## PDZK1IP1 PDZK1-interacting protein 1, Sus scrofa

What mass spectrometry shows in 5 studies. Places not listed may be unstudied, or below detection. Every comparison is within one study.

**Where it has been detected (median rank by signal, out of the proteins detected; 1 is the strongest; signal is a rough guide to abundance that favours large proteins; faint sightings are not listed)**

  glomerulus; rank 500 of 1400 (1 study)
  kidney; rank 2100 of 3300 (1 study)

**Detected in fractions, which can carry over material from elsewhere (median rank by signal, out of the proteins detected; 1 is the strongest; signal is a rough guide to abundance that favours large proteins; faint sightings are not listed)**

  seminal plasma, extracellular vesicles; rank 200 of 1700 (3 studies, 170 to 230)